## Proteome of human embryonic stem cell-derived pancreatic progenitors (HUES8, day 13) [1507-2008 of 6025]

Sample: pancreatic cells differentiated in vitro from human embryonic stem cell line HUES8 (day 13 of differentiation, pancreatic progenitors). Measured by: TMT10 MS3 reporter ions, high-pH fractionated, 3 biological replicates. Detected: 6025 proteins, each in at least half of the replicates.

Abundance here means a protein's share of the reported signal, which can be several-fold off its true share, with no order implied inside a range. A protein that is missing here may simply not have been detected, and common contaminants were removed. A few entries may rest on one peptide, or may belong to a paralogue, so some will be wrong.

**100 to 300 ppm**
gene,protein name
ANP32E,Acidic leucine-rich nuclear phosphoprotein 32 family member E
ARFIP1,Arfaptin-1
ATP5D,
ATPIF1,
BLVRA,Biliverdin reductase A
COPS3,COP9 signalosome complex subunit 3
COX6C,Cytochrome c oxidase subunit 6C
CYB5A,Cytochrome b5
CYCS,Cytochrome c
DNMT3A,DNA (cytosine-5)-methyltransferase 3A
DUSP3,Dual specificity protein phosphatase 3
F11R,Junctional adhesion molecule A
FARSA,Phenylalanine--tRNA ligase alpha subunit
FLOT2,Flotillin-2
HEBP1,Heme-binding protein 1
KPNA3,Importin subunit alpha-4
LGALS3BP,Galectin-3-binding protein
NAA10,N-alpha-acetyltransferase 10
NUDT11,Diphosphoinositol polyphosphate phosphohydrolase 3-beta
PEPD,Xaa-Pro dipeptidase
PRPF3,U4/U6 small nuclear ribonucleoprotein Prp3
PUS7,Pseudouridylate synthase 7 homolog
SIN3A,Paired amphipathic helix protein Sin3a
SYAP1,Synapse-associated protein 1
TIA1,Cytotoxic granule associated RNA binding protein TIA1
TIMM44,Mitochondrial import inner membrane translocase subunit TIM44
TRIM71,E3 ubiquitin-protein ligase TRIM71
UBFD1,Ubiquitin domain-containing protein UBFD1
XRCC1,DNA repair protein XRCC1
ZMYM2,Zinc finger MYM-type protein 2

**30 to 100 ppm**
gene name,description
AAMP,Angio-associated migratory cell protein
ABCF2,ATP-binding cassette sub-family F member 2
ABHD11,sn-1-specific diacylglycerol lipase ABHD11
ABRACL,Costars family protein ABRACL
ACOX1,Peroxisomal acyl-coenzyme A oxidase 1
ACSF2,"Medium-chain acyl-CoA ligase ACSF2, mitochondrial"
ACSL1,Long-chain-fatty-acid--CoA ligase 1
ADD3,Gamma-adducin
ADK,Adenosine kinase
ADPRHL2,
AGFG1,Arf-GAP domain and FG repeat-containing protein 1
AGO2,Protein argonaute-2
AK4,"Adenylate kinase 4, mitochondrial"
AKAP13,A-kinase anchor protein 13
AKAP8L,A-kinase anchor protein 8-like
AKAP9,A-kinase anchor protein 9
AKT1,RAC-alpha serine/threonine-protein kinase
AMPD2,AMP deaminase 2
ANKRD17,Ankyrin repeat domain-containing protein 17
ANKS1A,Ankyrin repeat and SAM domain-containing protein 1A
AP1M2,AP-1 complex subunit mu-2
AP3M1,AP-3 complex subunit mu-1
APPL1,DCC-interacting protein 13-alpha
ARFGAP2,ADP-ribosylation factor GTPase-activating protein 2
ARFGEF1,Brefeldin A-inhibited guanine nucleotide-exchange protein 1
ARHGAP1,Rho GTPase-activating protein 1
ARHGAP17,Rho GTPase-activating protein 17
ARHGAP35,Rho GTPase-activating protein 35
ARHGEF16,Rho guanine nucleotide exchange factor 16
ARIH1,E3 ubiquitin-protein ligase ARIH1
ARL8B,ADP-ribosylation factor-like protein 8B
ARPC5,Actin-related protein 2/3 complex subunit 5
ARSA,Arylsulfatase A
ARSB,Arylsulfatase B
ASL,Argininosuccinate lyase
ASMTL,Probable bifunctional dTTP/UTP pyrophosphatase/methyltransferase protein
ATP1B1,Sodium/potassium-transporting ATPase subunit beta-1
ATP5E,
ATP5I,
ATP5L,
ATP6V0A1,V-type proton ATPase 116 kDa subunit a 1
ATP6V1H,V-type proton ATPase subunit H
ATRX,Transcriptional regulator ATRX
BAG3,BAG family molecular chaperone regulator 3
BAZ1B,Tyrosine-protein kinase BAZ1B
BCAM,Basal cell adhesion molecule
BCAS2,Pre-mRNA-splicing factor SPF27
BCR,Breakpoint cluster region protein
BPHL,Serine hydrolase BPHL
BRD3,Bromodomain-containing protein 3
BRF1,Transcription factor IIIB 90 kDa subunit
BSG,Basigin
C12orf10,
C19orf43,
CA2,Carbonic anhydrase 2
CALB1,Calbindin
CALM2,Calmodulin-2
CASK,Peripheral plasma membrane protein CASK
CASKIN2,Caskin-2
CBFB,Core-binding factor subunit beta
CD99,CD99 antigen
CDH1,Cadherin-1
CDK5,Cyclin-dependent kinase 5
CDKN2AIP,CDKN2A-interacting protein
CDV3,Protein CDV3 homolog
CEBPZ,CCAAT/enhancer-binding protein zeta
CEP170,Centrosomal protein of 170 kDa
CFL2,Cofilin-2
CHMP1A,Charged multivesicular body protein 1a
CHMP2A,Charged multivesicular body protein 2a
CHMP2B,Charged multivesicular body protein 2b
CHMP4A,Charged multivesicular body protein 4a
CHMP5,Charged multivesicular body protein 5
CLIP1,CAP-Gly domain-containing linker protein 1
CLIP2,CAP-Gly domain-containing linker protein 2
CLU,Clusterin
COL18A1,Collagen alpha-1(XVIII) chain
COL4A3BP,
COLGALT1,Procollagen galactosyltransferase 1
COPG2,Coatomer subunit gamma-2
COX6B1,Cytochrome c oxidase subunit 6B1
COX7A2,"Cytochrome c oxidase subunit 7A2, mitochondrial"
CPOX,"Oxygen-dependent coproporphyrinogen-III oxidase, mitochondrial"
CPSF2,Cleavage and polyadenylation specificity factor subunit 2
CPSF3,Cleavage and polyadenylation specificity factor subunit 3
CPT2,"Carnitine O-palmitoyltransferase 2, mitochondrial"
CREB1,Cyclic AMP-responsive element-binding protein 1
CRNKL1,Crooked neck-like protein 1
CSK,Tyrosine-protein kinase CSK
CSNK1A1,Casein kinase I isoform alpha
CSNK2A2,Casein kinase II subunit alpha'
CTSL,Procathepsin L
CUL2,Cullin-2
CUTA,Protein CutA
CWC15,Spliceosome-associated protein CWC15 homolog
CYB5R3,NADH-cytochrome b5 reductase 3
CYFIP1,Cytoplasmic FMR1-interacting protein 1
DAK,
DAP,Death-associated protein 1
DCAF8,DDB1- and CUL4-associated factor 8
DCTD,Deoxycytidylate deaminase
DCTN3,Dynactin subunit 3
DCTN4,Dynactin subunit 4
DCTPP1,dCTP pyrophosphatase 1
DCUN1D1,DCN1-like protein 1
DDX39A,ATP-dependent RNA helicase DDX39A
DHX36,ATP-dependent DNA/RNA helicase DHX36
DICER1,Endoribonuclease Dicer
DIDO1,Death-inducer obliterator 1
DKFZp566H1924,
DNAAF5,Dynein axonemal assembly factor 5
DNAJC13,DnaJ homolog subfamily C member 13
DNASE2,Deoxyribonuclease-2-alpha
DRG1,Developmentally-regulated GTP-binding protein 1
DYNLRB1,Dynein light chain roadblock-type 1
ECHDC1,Ethylmalonyl-CoA decarboxylase
ECI2,Enoyl-CoA delta isomerase 2
EDC4,Enhancer of mRNA-decapping protein 4
EEF1E1,Eukaryotic translation elongation factor 1 epsilon-1
EHD1,EH domain-containing protein 1
EIF2AK2,"Interferon-induced, double-stranded RNA-activated protein kinase"
EIF2B1,Translation initiation factor eIF2B subunit alpha
EIF2B2,Translation initiation factor eIF2B subunit beta
EIF2B3,Translation initiation factor eIF2B subunit gamma
EIF3M,Eukaryotic translation initiation factor 3 subunit M
EMC1,ER membrane protein complex subunit 1
EMC8,ER membrane protein complex subunit 8
EP300,Histone acetyltransferase p300
EPB41,Protein 4.1
EPHX1,Epoxide hydrolase 1
EPN1,Epsin-1
EPS15L1,Epidermal growth factor receptor substrate 15-like 1
EPS8L2,Epidermal growth factor receptor kinase substrate 8-like protein 2
EXOC1,Exocyst complex component 1
EXOC2,Exocyst complex component 2
EXOC5,Exocyst complex component 5
EXOSC10,Exosome complex component 10
FAF1,FAS-associated factor 1
FAF2,FAS-associated factor 2
FAM3C,Protein FAM3C
FBXO2,F-box only protein 2
FDFT1,Squalene synthase
FIP1L1,Pre-mRNA 3'-end-processing factor FIP1
FKBP5,Peptidyl-prolyl cis-trans isomerase FKBP5
FKBP7,Peptidyl-prolyl cis-trans isomerase FKBP7
FN3KRP,Ketosamine-3-kinase
FNTA,Protein farnesyltransferase/geranylgeranyltransferase type-1 subunit alpha
FSTL1,Follistatin-related protein 1
FUCA2,Plasma alpha-L-fucosidase
FXR2,RNA-binding protein FXR2
GALM,Galactose mutarotase
GALNS,N-acetylgalactosamine-6-sulfatase
GALNT7,N-acetylgalactosaminyltransferase 7
GAR1,H/ACA ribonucleoprotein complex subunit 1
GATAD2A,Transcriptional repressor p66-alpha
GATM,"Glycine amidinotransferase, mitochondrial"
GBF1,Golgi-specific brefeldin A-resistance guanine nucleotide exchange factor 1
GCC2,GRIP and coiled-coil domain-containing protein 2
GCDH,"Glutaryl-CoA dehydrogenase, mitochondrial"
GEMIN5,Gem-associated protein 5
GIGYF2,GRB10-interacting GYF protein 2
GLA,Alpha-galactosidase A
GLDC,"Glycine dehydrogenase (decarboxylating), mitochondrial"
GLMN,Glomulin
GLRX5,"Glutaredoxin-related protein 5, mitochondrial"
GLUL,Glutamine synthetase
GM2A,Ganglioside GM2 activator
GMDS,"GDP-mannose 4,6 dehydratase"
GMPPB,Mannose-1-phosphate guanylyltransferase catalytic subunit beta
GNG5,Guanine nucleotide-binding protein G(I)/G(S)/G(O) subunit gamma-5
GNL3,Guanine nucleotide-binding protein-like 3
GOLGA4,Golgin subfamily A member 4
GOLM1,Golgi membrane protein 1
GOPC,Golgi-associated PDZ and coiled-coil motif-containing protein
GPS1,COP9 signalosome complex subunit 1
GPX1,Glutathione peroxidase 1
GRIPAP1,GRIP1-associated protein 1
GRPEL1,"GrpE protein homolog 1, mitochondrial"
GRWD1,Glutamate-rich WD repeat-containing protein 1
GSK3B,Glycogen synthase kinase-3 beta
GSS,Glutathione synthetase
GTF2F1,General transcription factor IIF subunit 1
GTF3C1,General transcription factor 3C polypeptide 1
GTF3C4,General transcription factor 3C polypeptide 4
GTPBP1,GTP-binding protein 1
H6PD,GDH/6PGL endoplasmic bifunctional protein
HBS1L,HBS1-like protein
HEXIM1,Protein HEXIM1
HIP1R,Huntingtin-interacting protein 1-related protein
HMBS,Porphobilinogen deaminase
HMGCL,"Hydroxymethylglutaryl-CoA lyase, mitochondrial"
HOOK1,Protein Hook homolog 1
HSPA13,Heat shock 70 kDa protein 13
HSPBP1,Hsp70-binding protein 1
IDH3A,"Isocitrate dehydrogenase [NAD] subunit alpha, mitochondrial"
IFT27,Intraflagellar transport protein 27 homolog
INF2,Inverted formin-2
INTS3,Integrator complex subunit 3
IPO4,Importin-4
IQGAP2,Ras GTPase-activating-like protein IQGAP2
IRF2BPL,Probable E3 ubiquitin-protein ligase IRF2BPL
IRGQ,Immunity-related GTPase family Q protein
ISG15,Ubiquitin-like protein ISG15
ITGA6,Integrin alpha-6
ITPA,Inosine triphosphate pyrophosphatase
ITSN1,Intersectin-1
IVD,"Isovaleryl-CoA dehydrogenase, mitochondrial"
KDELC2,
KIAA1217,Sickle tail protein homolog
KLC2,Kinesin light chain 2
KPNA4,Importin subunit alpha-3
KPNA6,Importin subunit alpha-7
KRT7,"Keratin, type II cytoskeletal 7"
L1TD1,LINE-1 type transposase domain-containing protein 1
LAD1,Ladinin-1
LARP1,La-related protein 1
LAS1L,Ribosomal biogenesis protein LAS1L
LCMT1,Leucine carboxyl methyltransferase 1
LETM1,Mitochondrial proton/calcium exchanger protein
LGMN,Legumain
LIG1,DNA ligase 1
LIMS1,LIM and senescent cell antigen-like-containing domain protein 1
LIN7C,Protein lin-7 homolog C
LRRC16A,
LRRFIP1,Leucine-rich repeat flightless-interacting protein 1
LSM14A,Protein LSM14 homolog A
LSM2,U6 snRNA-associated Sm-like protein LSm2
LSM3,U6 snRNA-associated Sm-like protein LSm3
LYPLA1,Acyl-protein thioesterase 1
LYPLAL1,Lysophospholipase-like protein 1
LZIC,Protein LZIC
MAD1L1,Mitotic spindle assembly checkpoint protein MAD1
MAD2L1,Mitotic spindle assembly checkpoint protein MAD2A
MAP2K1,Dual specificity mitogen-activated protein kinase kinase 1
MAP2K2,Dual specificity mitogen-activated protein kinase kinase 2
MAP2K4,Dual specificity mitogen-activated protein kinase kinase 4
MAP2K6,Dual specificity mitogen-activated protein kinase kinase 6
MAP4K4,Mitogen-activated protein kinase kinase kinase kinase 4
MAP7,Ensconsin
MAPK14,Mitogen-activated protein kinase 14
MAPKAPK2,MAP kinase-activated protein kinase 2
MAPRE2,Microtubule-associated protein RP/EB family member 2
MCCC2,"Methylcrotonoyl-CoA carboxylase beta chain, mitochondrial"
MEIS1,Homeobox protein Meis1
MFAP1,Microfibrillar-associated protein 1
MIA3,Transport and Golgi organization protein 1 homolog
MINPP1,Multiple inositol polyphosphate phosphatase 1
MOB1A,MOB kinase activator 1A
MOB4,MOB-like protein phocein
MOGS,Mannosyl-oligosaccharide glucosidase
MPP6,
MPRIP,Myosin phosphatase Rho-interacting protein
MRPL11,Large ribosomal subunit protein uL11m
MRPL12,Large ribosomal subunit protein bL12m
MRPL39,Large ribosomal subunit protein mL39
MRTO4,mRNA turnover protein 4 homolog
MSI2,RNA-binding protein Musashi homolog 2
MTCH2,Mitochondrial carrier homolog 2
MTDH,Protein LYRIC
MTHFD1L,"Monofunctional C1-tetrahydrofolate synthase, mitochondrial"
MYBBP1A,Myb-binding protein 1A
MYO18A,
MYO1D,Unconventional myosin-Id
NAGA,Alpha-N-acetylgalactosaminidase
NAPG,Gamma-soluble NSF attachment protein
NAT10,RNA cytidine acetyltransferase
NCAPD2,Condensin complex subunit 1
NCAPG,Condensin complex subunit 3
NCBP2,Nuclear cap-binding protein subunit 2
NCK2,Cytoplasmic protein NCK2
NCKAP1,Nck-associated protein 1
NDUFA10,"NADH dehydrogenase [ubiquinone] 1 alpha subcomplex subunit 10, mitochondrial"
NDUFA2,NADH dehydrogenase [ubiquinone] 1 alpha subcomplex subunit 2
NDUFA4,Cytochrome c oxidase subunit NDUFA4
NDUFA5,NADH dehydrogenase [ubiquinone] 1 alpha subcomplex subunit 5
NDUFS6,"NADH dehydrogenase [ubiquinone] iron-sulfur protein 6, mitochondrial"
NDUFV2,"NADH dehydrogenase [ubiquinone] flavoprotein 2, mitochondrial"
NEDD4L,E3 ubiquitin-protein ligase NEDD4-like
NELFB,Negative elongation factor B
NHLRC2,NHL repeat-containing protein 2
NID1,Nidogen-1
NIPBL,Nipped-B-like protein
NNT,"NAD(P) transhydrogenase, mitochondrial"
NOC2L,Nucleolar complex protein 2 homolog
NOP2,28S rRNA (cytosine(4447)-C(5))-methyltransferase
NUDCD1,NudC domain-containing protein 1
NUP107,Nuclear pore complex protein Nup107
NUP160,Nuclear pore complex protein Nup160
NUP54,Nucleoporin p54
NUP62,Nuclear pore glycoprotein p62
NUP88,Nuclear pore complex protein Nup88
OSBPL9,Oxysterol-binding protein-related protein 9
OXCT1,"Succinyl-CoA:3-ketoacid coenzyme A transferase 1, mitochondrial"
PAFAH1B2,Platelet-activating factor acetylhydrolase IB subunit alpha2
PAK4,Serine/threonine-protein kinase PAK 4
PANK4,4'-phosphopantetheine phosphatase
PAWR,PRKC apoptosis WT1 regulator protein
PC,"Pyruvate carboxylase, mitochondrial"
PCK2,"Phosphoenolpyruvate carboxykinase [GTP], mitochondrial"
PCM1,Pericentriolar material 1 protein
PDCD6,Programmed cell death protein 6
PDE3A,"cGMP-inhibited 3',5'-cyclic phosphodiesterase 3A"
PELP1,"Proline-, glutamic acid- and leucine-rich protein 1"
PFDN4,Prefoldin subunit 4
PGRMC2,Membrane-associated progesterone receptor component 2
PHIP,PH-interacting protein
PIK3AP1,Phosphoinositide 3-kinase adapter protein 1
PIN4,Peptidyl-prolyl cis-trans isomerase NIMA-interacting 4
PITHD1,PITH domain-containing protein 1
PLCD1,"1-phosphatidylinositol 4,5-bisphosphate phosphodiesterase delta-1"
PLOD2,"Procollagen-lysine,2-oxoglutarate 5-dioxygenase 2"
PLS1,Plastin-1
PMM2,Phosphomannomutase 2
PMPCB,Mitochondrial-processing peptidase subunit beta
PMVK,Phosphomevalonate kinase
PNPT1,"Polyribonucleotide nucleotidyltransferase 1, mitochondrial"
PODXL,Podocalyxin
POFUT1,GDP-fucose protein O-fucosyltransferase 1
POLB,DNA polymerase beta
POLD1,DNA polymerase delta catalytic subunit
POLDIP3,Polymerase delta-interacting protein 3
PPCS,Phosphopantothenate--cysteine ligase
PPIE,Peptidyl-prolyl cis-trans isomerase E
PPIF,"Peptidyl-prolyl cis-trans isomerase F, mitochondrial"
PPIG,Peptidyl-prolyl cis-trans isomerase G
PPIL4,Peptidyl-prolyl cis-trans isomerase-like 4
PPP1CB,Serine/threonine-protein phosphatase PP1-beta catalytic subunit
PPP1R8,Nuclear inhibitor of protein phosphatase 1
PPP2R5D,Serine/threonine-protein phosphatase 2A 56 kDa regulatory subunit delta isoform
PPP3CA,Protein phosphatase 3 catalytic subunit alpha
PPP4R2,Serine/threonine-protein phosphatase 4 regulatory subunit 2
PRKACA,cAMP-dependent protein kinase catalytic subunit alpha
PRKRA,Interferon-inducible double-stranded RNA-dependent protein kinase activator A
PRPF38B,Pre-mRNA-splicing factor 38B
PRPSAP2,Phosphoribosyl pyrophosphate synthase-associated protein 2
PRRC2A,Protein PRRC2A
PSMD10,26S proteasome non-ATPase regulatory subunit 10
PSMD5,26S proteasome non-ATPase regulatory subunit 5
PSPH,Phosphoserine phosphatase
PTK2,Focal adhesion kinase 1
PTPN12,Tyrosine-protein phosphatase non-receptor type 12
PURB,Transcriptional regulator protein Pur-beta
PXN,Paxillin
QKI,KH domain-containing RNA-binding protein QKI
RAB13,Ras-related protein Rab-13
RAB35,Ras-related protein Rab-35
RAB3GAP1,Rab3 GTPase-activating protein catalytic subunit
RAB4A,Ras-related protein Rab-4A
RAB5C,Ras-related protein Rab-5C
RABL6,Rab-like protein 6
RAD21,Double-strand-break repair protein rad21 homolog
RAP1GDS1,Rap1 GTPase-GDP dissociation stimulator 1
RBBP5,Retinoblastoma-binding protein 5
RBM17,Splicing factor 45
RBM8A,RNA-binding protein 8A
RDH11,Retinol dehydrogenase 11
RFC2,Replication factor C subunit 2
RFC4,Replication factor C subunit 4
RHPN2,Rhophilin-2
RMDN1,Regulator of microtubule dynamics protein 1
RNASET2,Ribonuclease T2
RNF40,E3 ubiquitin-protein ligase BRE1B
ROCK2,Rho-associated protein kinase 2
RPA2,Replication protein A 32 kDa subunit
RPL38,Large ribosomal subunit protein eL38
RPLP1,Large ribosomal subunit protein P1
RPN2,Dolichyl-diphosphooligosaccharide--protein glycosyltransferase subunit 2
RPS27,Small ribosomal subunit protein eS27
RSU1,Ras suppressor protein 1
RTN4,Reticulon-4
S100A13,Protein S100-A13
SAFB2,Scaffold attachment factor B2
SARS2,"Serine--tRNA ligase, mitochondrial"
SCAF8,SR-related and CTD-associated factor 8
SCCPDH,Saccharopine dehydrogenase-like oxidoreductase
SCRIB,
SEC11A,Signal peptidase complex catalytic subunit SEC11A
SEC16A,Protein transport protein Sec16A
SEC23B,Protein transport protein Sec23B
SEC24B,Protein transport protein Sec24B
SEC24D,Protein transport protein Sec24D
SEH1L,Nucleoporin SEH1
SELENBP1,Methanethiol oxidase
SELENOF,Selenoprotein F
SERPINB1,Leukocyte elastase inhibitor
SF3B4,Splicing factor 3B subunit 4
SHPK,Sedoheptulokinase
SLC25A13,"Electrogenic aspartate/glutamate antiporter SLC25A13, mitochondrial"
SLTM,SAFB-like transcription modulator
SMAD4,Mothers against decapentaplegic homolog 4
SMAP1,Stromal membrane-associated protein 1
SMARCA1,SWI/SNF-related matrix-associated actin-dependent regulator of chromatin subfamily A member 1
SMARCB1,SWI/SNF-related matrix-associated actin-dependent regulator of chromatin subfamily B member 1
SMARCD1,SWI/SNF-related matrix-associated actin-dependent regulator of chromatin subfamily D member 1
SMEK1,
SNRPB2,U2 small nuclear ribonucleoprotein B''
SNRPG,Small nuclear ribonucleoprotein G
SNX5,Sorting nexin-5
SOD2,"Superoxide dismutase [Mn], mitochondrial"
SORT1,Sortilin
SPAG9,C-Jun-amino-terminal kinase-interacting protein 4
SPARC,SPARC
SPCS3,Signal peptidase complex subunit 3
SPG20,
SPTLC1,Serine palmitoyltransferase 1
SRPR,
SSR4,Translocon-associated protein subunit delta
STAM,Signal transducing adapter molecule 1
STAT3,Signal transducer and activator of transcription 3
STRIP1,Striatin-interacting protein 1
STRN,Striatin
STT3A,Dolichyl-diphosphooligosaccharide--protein glycosyltransferase subunit STT3A
STXBP3,Syntaxin-binding protein 3
SUGP2,SURP and G-patch domain-containing protein 2
SUMF2,Inactive C-alpha-formylglycine-generating enzyme 2
SUMO3,Small ubiquitin-related modifier 3
SVIL,Supervillin
SYNE2,Nesprin-2
TBCD,Tubulin-specific chaperone D
TBCE,Tubulin-specific chaperone E
TBL1XR1,F-box-like/WD repeat-containing protein TBL1XR1
THOC2,THO complex subunit 2
TIMM13,Mitochondrial import inner membrane translocase subunit Tim13
TIMM8B,Mitochondrial import inner membrane translocase subunit Tim8 B
TM9SF2,Transmembrane 9 superfamily member 2
TMED2,Transmembrane emp24 domain-containing protein 2
TMED4,Transmembrane emp24 domain-containing protein 4
TMED7,Transmembrane emp24 domain-containing protein 7
TMED9,Transmembrane emp24 domain-containing protein 9
TMSB10,Thymosin beta-10
TMSB15B,Thymosin beta-15B
TNPO3,Transportin-3
TOR1AIP1,Torsin-1A-interacting protein 1
TP53I3,Quinone oxidoreductase PIG3
TPM3,Tropomyosin alpha-3 chain
TRIM33,E3 ubiquitin-protein ligase TRIM33
TRIP10,Cdc42-interacting protein 4
TSFM,"Elongation factor Ts, mitochondrial"
TSG101,Tumor susceptibility gene 101 protein
TSTD1,Thiosulfate:glutathione sulfurtransferase
TTC37,
TTLL12,Tubulin--tyrosine ligase-like protein 12
TUBB4A,Tubulin beta-4A chain
TUBG1,Tubulin gamma-1 chain
UBE2Z,Ubiquitin-conjugating enzyme E2 Z
UBE4B,Ubiquitin conjugation factor E4 B
UBQLN1,Ubiquilin-1
UBQLN4,Ubiquilin-4
UBXN7,UBX domain-containing protein 7
UCHL3,Ubiquitin carboxyl-terminal hydrolase isozyme L3
UPF2,Regulator of nonsense transcripts 2
UQCRB,Cytochrome b-c1 complex subunit 7
UQCRFS1,"Cytochrome b-c1 complex subunit Rieske, mitochondrial"
USP15,Ubiquitin carboxyl-terminal hydrolase 15
USP39,Ubiquitin carboxyl-terminal hydrolase 39
VAPB,Vesicle-associated membrane protein-associated protein B/C
VPS13C,Intermembrane lipid transfer protein VPS13C
VPS4A,Vacuolar protein sorting-associated protein 4A
VRK1,Serine/threonine-protein kinase VRK1
WDHD1,WD repeat and HMG-box DNA-binding protein 1
WDR33,pre-mRNA 3' end processing protein WDR33
WIBG,
YAP1,Transcriptional coactivator YAP1
YTHDC1,YTH domain-containing protein 1
YTHDF3,YTH domain-containing family protein 3
YY1,Transcriptional repressor protein YY1
ZC3H15,Zinc finger CCCH domain-containing protein 15
ZC3H4,Zinc finger CCCH domain-containing protein 4
ZMAT2,Zinc finger matrin-type protein 2
ZMYM4,Zinc finger MYM-type protein 4
ZMYND8,MYND-type zinc finger-containing chromatin reader ZMYND8
ZPR1,Zinc finger protein ZPR1